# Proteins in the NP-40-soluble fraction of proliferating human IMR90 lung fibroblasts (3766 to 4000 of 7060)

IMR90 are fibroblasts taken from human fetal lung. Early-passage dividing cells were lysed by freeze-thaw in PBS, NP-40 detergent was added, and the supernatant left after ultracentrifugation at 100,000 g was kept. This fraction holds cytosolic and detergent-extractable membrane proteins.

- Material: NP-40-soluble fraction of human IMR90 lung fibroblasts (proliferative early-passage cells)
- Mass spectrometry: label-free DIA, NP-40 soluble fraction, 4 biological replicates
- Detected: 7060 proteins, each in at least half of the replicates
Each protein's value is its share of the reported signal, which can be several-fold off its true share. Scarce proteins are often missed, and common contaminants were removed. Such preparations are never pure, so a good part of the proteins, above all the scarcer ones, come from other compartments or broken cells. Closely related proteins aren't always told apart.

| gene | name | share (ppm) | seen in |
| --- | --- | --- | --- |
| CERT1 | Ceramide transfer protein | 48 | 4/4 |
| ARMH3 | Armadillo-like helical domain-containing protein 3 | 48 | 4/4 |
| THOC2 | THO complex subunit 2 | 48 | 4/4 |
| ERI1 | 3'-5' exoribonuclease 1 | 48 | 4/4 |
| RABL6 | Rab-like protein 6 | 48 | 4/4 |
| VMA22 | Vacuolar ATPase assembly protein VMA22 | 48 | 4/4 |
| COG5 | Conserved oligomeric Golgi complex subunit 5 | 48 | 4/4 |
| CHM | Rab proteins geranylgeranyltransferase component A 1 | 48 | 4/4 |
| CLPX | ATP-dependent clpX-like chaperone, mitochondrial | 48 | 4/4 |
| SEMA4C | Semaphorin-4C | 48 | 4/4 |
| TLE5 | TLE family member 5 | 48 | 4/4 |
| GSTM4 | Glutathione S-transferase Mu 4 | 48 | 4/4 |
| CAMK1 | Calcium/calmodulin-dependent protein kinase type 1 | 48 | 4/4 |
| INTS11 | Integrator complex subunit 11 | 48 | 4/4 |
| ACACA | Acetyl-CoA carboxylase 1 | 48 | 4/4 |
| SUMF1 | Formylglycine-generating enzyme | 48 | 4/4 |
| SLC30A5 | Proton-coupled zinc antiporter SLC30A5 | 48 | 4/4 |
| RB1 | Retinoblastoma-associated protein | 48 | 4/4 |
| CTDP1 | RNA polymerase II subunit A C-terminal domain phosphatase | 48 | 4/4 |
| PCMTD1 | Protein-L-isoaspartate O-methyltransferase domain-containing protein 1 | 48 | 3/4 |
| GIT2 | ARF GTPase-activating protein GIT2 | 48 | 4/4 |
| RNF20 | E3 ubiquitin-protein ligase BRE1A | 48 | 4/4 |
| NUP98 | Nuclear pore complex protein Nup98-Nup96 | 48 | 4/4 |
| VPS53 | Vacuolar protein sorting-associated protein 53 homolog | 48 | 4/4 |
| SIRT2 | NAD-dependent protein deacetylase sirtuin-2 | 48 | 4/4 |
| ABI2 | Abl interactor 2 | 48 | 4/4 |
| ARMC9 | LisH domain-containing protein ARMC9 | 47 | 4/4 |
| NCBP2 | Nuclear cap-binding protein subunit 2 | 47 | 4/4 |
| SELENOO | Protein adenylyltransferase SelO, mitochondrial | 47 | 4/4 |
| SARDH | Sarcosine dehydrogenase, mitochondrial | 47 | 4/4 |
| AAGAB | Alpha- and gamma-adaptin-binding protein p34 | 47 | 4/4 |
| JMJD1C | Probable JmjC domain-containing histone demethylation protein 2C | 47 | 4/4 |
| SLC7A6OS | Probable RNA polymerase II nuclear localization protein SLC7A6OS | 47 | 4/4 |
| HCFC2 | Host cell factor 2 | 47 | 4/4 |
| PRUNE1 | Exopolyphosphatase PRUNE1 | 47 | 4/4 |
| FAM177A1 | Protein FAM177A1 | 47 | 4/4 |
| MEMO1 | Protein MEMO1 | 47 | 4/4 |
| GLIPR1 | Glioma pathogenesis-related protein 1 | 47 | 4/4 |
| ANKMY2 | Ankyrin repeat and MYND domain-containing protein 2 | 47 | 4/4 |
| ATP13A1 | Endoplasmic reticulum transmembrane helix translocase | 47 | 4/4 |
| RPL34 | Large ribosomal subunit protein eL34 | 47 | 4/4 |
| CTNNBL1 | Beta-catenin-like protein 1 | 47 | 4/4 |
| TRMU | Mitochondrial tRNA-specific 2-thiouridylase 1 | 47 | 4/4 |
| GMEB2 | Glucocorticoid modulatory element-binding protein 2 | 47 | 4/4 |
| U2SURP | U2 snRNP-associated SURP motif-containing protein | 47 | 4/4 |
| UBR1 | E3 ubiquitin-protein ligase UBR1 | 47 | 4/4 |
| ASAP1 | Arf-GAP with SH3 domain, ANK repeat and PH domain-containing protein 1 | 47 | 4/4 |
| KIF2A | Kinesin-like protein KIF2A | 47 | 4/4 |
| FRA10AC1 | Protein FRA10AC1 | 47 | 4/4 |
| FSD1 | Fibronectin type III and SPRY domain-containing protein 1 | 47 | 4/4 |
| INPPL1 | Phosphatidylinositol 3,4,5-trisphosphate 5-phosphatase 2 | 47 | 4/4 |
| VPS36 | Vacuolar protein-sorting-associated protein 36 | 47 | 4/4 |
| PAM | Peptidyl-glycine alpha-amidating monooxygenase | 47 | 4/4 |
| GLCCI1 | Glucocorticoid-induced transcript 1 protein | 47 | 4/4 |
| MED29 | Mediator of RNA polymerase II transcription subunit 29 | 47 | 4/4 |
| CPTP | Ceramide-1-phosphate transfer protein | 47 | 4/4 |
| XPO5 | Exportin-5 | 47 | 4/4 |
| STX2 | Syntaxin-2 | 47 | 4/4 |
| UBR4 | E3 ubiquitin-protein ligase UBR4 | 47 | 4/4 |
| PLAA | Phospholipase A-2-activating protein | 47 | 4/4 |
| TMEM177 | Transmembrane protein 177 | 47 | 3/4 |
| B4GALT7 | Beta-1,4-galactosyltransferase 7 | 47 | 4/4 |
| TBCK | TBC domain-containing protein kinase-like protein | 47 | 4/4 |
| ASF1B | Histone chaperone ASF1B | 47 | 4/4 |
| PSME3IP1 | PSME3-interacting protein | 47 | 4/4 |
| BOLA3 | BolA-like protein 3 | 47 | 4/4 |
| ELP6 | Elongator complex protein 6 | 47 | 4/4 |
| TMEM63B | Mechanosensitive cation channel TMEM63B | 47 | 4/4 |
| SUPT6H | Transcription elongation factor SPT6 | 47 | 4/4 |
| MTA3 | Metastasis-associated protein MTA3 | 47 | 4/4 |
| ST3GAL6 | Type 2 lactosamine alpha-2,3-sialyltransferase | 47 | 4/4 |
| HMMR | Hyaluronan mediated motility receptor | 47 | 4/4 |
| GALNT1 | Polypeptide N-acetylgalactosaminyltransferase 1 | 46 | 4/4 |
| DCN | Decorin | 46 | 4/4 |
| ACOX3 | Peroxisomal acyl-coenzyme A oxidase 3 | 46 | 4/4 |
| TCAF1 | TRPM8 channel-associated factor 1 | 46 | 4/4 |
| ANTXR1 | Anthrax toxin receptor 1 | 46 | 4/4 |
| SYT1 | Synaptotagmin-1 | 46 | 4/4 |
| AGL | Glycogen debranching enzyme | 46 | 4/4 |
| PPP2R5A | Serine/threonine-protein phosphatase 2A 56 kDa regulatory subunit alpha isoform | 46 | 4/4 |
| RFC2 | Replication factor C subunit 2 | 46 | 4/4 |
| SH2D5 | SH2 domain-containing protein 5 | 46 | 4/4 |
| PDXDC1 | Pyridoxal-dependent decarboxylase domain-containing protein 1 | 46 | 4/4 |
| CLCN3 | H(+)/Cl(-) exchange transporter 3 | 46 | 4/4 |
| AAK1 | AP2-associated protein kinase 1 | 46 | 4/4 |
| LRRC57 | Leucine-rich repeat-containing protein 57 | 46 | 4/4 |
| CORO2B | Coronin-2B | 46 | 4/4 |
| PTPN2 | Tyrosine-protein phosphatase non-receptor type 2 | 46 | 4/4 |
| COL3A1 | Collagen alpha-1(III) chain | 46 | 4/4 |
| ACSL4 | Long-chain-fatty-acid--CoA ligase 4 | 46 | 4/4 |
| SLK | STE20-like serine/threonine-protein kinase | 46 | 4/4 |
| SPG11 | Spatacsin | 46 | 4/4 |
| RWDD4 | RWD domain-containing protein 4 | 46 | 4/4 |
| SLC66A2 | Solute carrier family 66 member 2 | 46 | 4/4 |
| DDHD1 | Phospholipase DDHD1 | 46 | 4/4 |
| SBNO1 | Protein strawberry notch homolog 1 | 46 | 4/4 |
| EPS8L2 | Epidermal growth factor receptor kinase substrate 8-like protein 2 | 46 | 4/4 |
| USP9X | Ubiquitin carboxyl-terminal hydrolase 9X | 46 | 4/4 |
| MOSPD2 | Motile sperm domain-containing protein 2 | 46 | 4/4 |
| EEF1A2 | Elongation factor 1-alpha 2 | 46 | 4/4 |
| PKP1 | Plakophilin-1 | 46 | 4/4 |
| INPP1 | Inositol polyphosphate 1-phosphatase | 46 | 4/4 |
| CERS6 | Ceramide synthase 6 | 46 | 4/4 |
| GRPEL2 | GrpE protein homolog 2, mitochondrial | 46 | 4/4 |
| PTDSS2 | Phosphatidylserine synthase 2 | 46 | 4/4 |
| SLC43A1 | Large neutral amino acids transporter small subunit 3 | 46 | 4/4 |
| NUF2 | Kinetochore protein Nuf2 | 46 | 4/4 |
| GTF3C2 | General transcription factor 3C polypeptide 2 | 45 | 4/4 |
| HK2 | Hexokinase-2 | 45 | 4/4 |
| MEF2D | Myocyte-specific enhancer factor 2D | 45 | 4/4 |
| PKN2 | Serine/threonine-protein kinase N2 | 45 | 4/4 |
| EFL1 | Elongation factor-like GTPase 1 | 45 | 4/4 |
| QTRT2 | Queuine tRNA-ribosyltransferase accessory subunit 2 | 45 | 4/4 |
| GUSB | Beta-glucuronidase | 45 | 4/4 |
| STING1 | Stimulator of interferon genes protein | 45 | 4/4 |
| PNKP | Bifunctional polynucleotide phosphatase/kinase | 45 | 4/4 |
| MRPS10 | Small ribosomal subunit protein uS10m | 45 | 4/4 |
| DPCD | Protein DPCD | 45 | 4/4 |
| COG1 | Conserved oligomeric Golgi complex subunit 1 | 45 | 4/4 |
| ACOT8 | Acyl-coenzyme A thioesterase 8 | 45 | 4/4 |
| STK17A | Serine/threonine-protein kinase 17A | 45 | 4/4 |
| DDHD2 | Triacylglycerol hydrolase DDHD2 | 45 | 4/4 |
| HDAC1 | Histone deacetylase 1 | 45 | 4/4 |
| MLKL | Mixed lineage kinase domain-like protein | 45 | 4/4 |
| EMC9 | ER membrane protein complex subunit 9 | 45 | 4/4 |
| FYCO1 | FYVE and coiled-coil domain-containing protein 1 | 45 | 4/4 |
| NUP214 | Nuclear pore complex protein Nup214 | 45 | 4/4 |
| DECR2 | Peroxisomal 2,4-dienoyl-CoA reductase [(3E)-enoyl-CoA-producing] | 45 | 4/4 |
| RAB11FIP5 | Rab11 family-interacting protein 5 | 45 | 4/4 |
| SIL1 | Nucleotide exchange factor SIL1 | 45 | 4/4 |
| ABCB8 | Mitochondrial potassium channel ATP-binding subunit | 45 | 4/4 |
| MECP2 | Methyl-CpG-binding protein 2 | 45 | 4/4 |
| MAZ | Myc-associated zinc finger protein | 45 | 4/4 |
| GOLM1 | Golgi membrane protein 1 | 45 | 4/4 |
| DCAF16 | DDB1- and CUL4-associated factor 16 | 45 | 4/4 |
| TAOK1 | Serine/threonine-protein kinase TAO1 | 45 | 4/4 |
| IL17RA | Interleukin-17 receptor A | 45 | 4/4 |
| PATL1 | Protein PAT1 homolog 1 | 45 | 4/4 |
| MAN2A2 | Alpha-mannosidase 2x | 45 | 4/4 |
| CCDC93 | Coiled-coil domain-containing protein 93 | 45 | 4/4 |
| ZMAT2 | Zinc finger matrin-type protein 2 | 45 | 4/4 |
| GYPC | Glycophorin-C | 45 | 4/4 |
| PRPF18 | Pre-mRNA-splicing factor 18 | 45 | 4/4 |
| FUNDC1 | FUN14 domain-containing protein 1 | 44 | 4/4 |
| C6orf89 | Bombesin receptor-activated protein C6orf89 | 44 | 4/4 |
| DNAAF2 | Protein kintoun | 44 | 4/4 |
| TRPM4 | Transient receptor potential cation channel subfamily M member 4 | 44 | 4/4 |
| CWF19L1 | CWF19-like protein 1 | 44 | 4/4 |
| POP5 | Ribonuclease P/MRP protein subunit POP5 | 44 | 4/4 |
| PREB | Guanine nucleotide-exchange factor SEC12 | 44 | 4/4 |
| GPSM1 | G-protein-signaling modulator 1 | 44 | 4/4 |
| ASDURF | ASNSD1 upstream open reading frame protein | 44 | 4/4 |
| DIMT1 | Dimethyladenosine transferase | 44 | 4/4 |
| GLMN | Glomulin | 44 | 4/4 |
| TRMT61A | tRNA (adenine(58)-N(1))-methyltransferase catalytic subunit TRMT61A | 44 | 4/4 |
| GPC6 | Glypican-6 | 44 | 4/4 |
| AUH | Methylglutaconyl-CoA hydratase, mitochondrial | 44 | 4/4 |
| MFSD14B | Hippocampus abundant transcript-like protein 1 | 44 | 4/4 |
| RAD21 | Double-strand-break repair protein rad21 homolog | 44 | 4/4 |
| RNF149 | E3 ubiquitin-protein ligase RNF149 | 44 | 4/4 |
| ZC3HAV1 | Zinc finger CCCH-type containing, antiviral 1 | 44 | 4/4 |
| PRRX2 | Paired mesoderm homeobox protein 2 | 44 | 4/4 |
| TMF1 | TATA element modulatory factor | 44 | 4/4 |
| ITGA4 | Integrin alpha-4 | 44 | 4/4 |
| SAMD4B | Protein Smaug homolog 2 | 44 | 4/4 |
| F3 | Tissue factor | 44 | 4/4 |
| THUMPD3 | tRNA (guanine(6)-N(2))-methyltransferase THUMP3 | 44 | 4/4 |
| PELO | Protein pelota homolog | 44 | 4/4 |
| NTM | Neurotrimin | 44 | 4/4 |
| ADAMTS1 | A disintegrin and metalloproteinase with thrombospondin motifs 1 | 44 | 4/4 |
| HMGN1 | Non-histone chromosomal protein HMG-14 | 44 | 4/4 |
| LUZP1 | Leucine zipper protein 1 | 44 | 4/4 |
| GPT2 | Alanine aminotransferase 2 | 44 | 4/4 |
| FAM120A | Constitutive coactivator of PPAR-gamma-like protein 1 | 44 | 4/4 |
| B4GALT3 | Beta-1,4-galactosyltransferase 3 | 44 | 4/4 |
| CCDC90B | Coiled-coil domain-containing protein 90B, mitochondrial | 44 | 4/4 |
| NPC1 | NPC intracellular cholesterol transporter 1 | 44 | 4/4 |
| BET1L | BET1-like protein | 44 | 4/4 |
| SUPT16H | FACT complex subunit SPT16 | 44 | 4/4 |
| SEH1L | Nucleoporin SEH1 | 43 | 4/4 |
| TRAPPC9 | Trafficking protein particle complex subunit 9 | 43 | 4/4 |
| PRKD2 | Serine/threonine-protein kinase D2 | 43 | 4/4 |
| GCC1 | GRIP and coiled-coil domain-containing protein 1 | 43 | 4/4 |
| SLC4A7 | Sodium bicarbonate cotransporter 3 | 43 | 4/4 |
| PAPOLA | Poly(A) polymerase alpha | 43 | 4/4 |
| MICAL2 | [F-actin]-monooxygenase MICAL2 | 43 | 4/4 |
| SGPL1 | Sphingosine-1-phosphate lyase 1 | 43 | 4/4 |
| PTMA | Prothymosin alpha | 43 | 4/4 |
| DNAL1 | Dynein axonemal light chain 1 | 43 | 4/4 |
| NUS1 | Dehydrodolichyl diphosphate synthase complex subunit NUS1 | 43 | 4/4 |
| RRAGB | Ras-related GTP-binding protein B | 43 | 2/4 |
| CSTF2 | Cleavage stimulation factor subunit 2 | 43 | 4/4 |
| PPP1R14B | Protein phosphatase 1 regulatory subunit 14B | 43 | 4/4 |
| JMJD6 | Bifunctional arginine demethylase and lysyl-hydroxylase JMJD6 | 43 | 4/4 |
| TMEM106A | Transmembrane protein 106A | 43 | 4/4 |
| PTBP2 | Polypyrimidine tract-binding protein 2 | 43 | 4/4 |
| SPG21 | Maspardin | 43 | 4/4 |
| SELENOT | Thioredoxin reductase-like selenoprotein T | 43 | 4/4 |
| NDRG1 | Protein NDRG1 | 43 | 4/4 |
| MTM1 | Myotubularin | 43 | 4/4 |
| GPR108 | Protein GPR108 | 43 | 4/4 |
| HNRNPUL2 | Heterogeneous nuclear ribonucleoprotein U-like protein 2 | 43 | 4/4 |
| BCS1L | Mitochondrial chaperone BCS1 | 43 | 4/4 |
| TBL1XR1 | F-box-like/WD repeat-containing protein TBL1XR1 | 43 | 4/4 |
| FBXO21 | F-box only protein 21 | 43 | 4/4 |
| MAP1S | Microtubule-associated protein 1S | 43 | 4/4 |
| NEDD4L | E3 ubiquitin-protein ligase NEDD4-like | 43 | 4/4 |
| UBL3 | Ubiquitin-like protein 3 | 43 | 4/4 |
| OSBPL3 | Oxysterol-binding protein-related protein 3 | 43 | 4/4 |
| HS2ST1 | Heparan sulfate 2-O-sulfotransferase 1 | 43 | 4/4 |
| TNFSF4 | Tumor necrosis factor ligand superfamily member 4 | 43 | 4/4 |
| CENPE | Centromere-associated protein E | 43 | 3/4 |
| NKIRAS1 | NF-kappa-B inhibitor-interacting Ras-like protein 1 | 43 | 4/4 |
| PTRHD1 | Putative peptidyl-tRNA hydrolase PTRHD1 | 43 | 4/4 |
| MLF2 | Myeloid leukemia factor 2 | 43 | 4/4 |
| ORC3 | Origin recognition complex subunit 3 | 42 | 4/4 |
| RBM25 | RNA-binding protein 25 | 42 | 4/4 |
| MAPK7 | Mitogen-activated protein kinase 7 | 42 | 4/4 |
| SMARCC2 | SWI/SNF complex subunit SMARCC2 | 42 | 4/4 |
| TBCE | Tubulin-specific chaperone E | 42 | 4/4 |
| MEX3C | RNA-binding E3 ubiquitin-protein ligase MEX3C | 42 | 4/4 |
| POP4 | Ribonuclease P protein subunit p29 | 42 | 4/4 |
| CHD1L | Chromodomain-helicase-DNA-binding protein 1-like | 42 | 4/4 |
| IMP3 | U3 small nucleolar ribonucleoprotein protein IMP3 | 42 | 4/4 |
| GGPS1 | Geranylgeranyl pyrophosphate synthase | 42 | 4/4 |
| PRCC | Proline-rich protein PRCC | 42 | 4/4 |
| GFRA1 | GDNF family receptor alpha-1 | 42 | 4/4 |
| CMAS | N-acylneuraminate cytidylyltransferase | 42 | 4/4 |
| THNSL1 | Threonine synthase-like 1 | 42 | 4/4 |
| ADAM17 | Disintegrin and metalloproteinase domain-containing protein 17 | 42 | 4/4 |
| SNX27 | Sorting nexin-27 | 42 | 4/4 |
| NOL9 | Polynucleotide 5'-hydroxyl-kinase NOL9 | 42 | 4/4 |
| NEK6 | Serine/threonine-protein kinase Nek6 | 42 | 4/4 |
| MFF | Mitochondrial fission factor | 42 | 4/4 |
| APOOL | MICOS complex subunit MIC27 | 42 | 4/4 |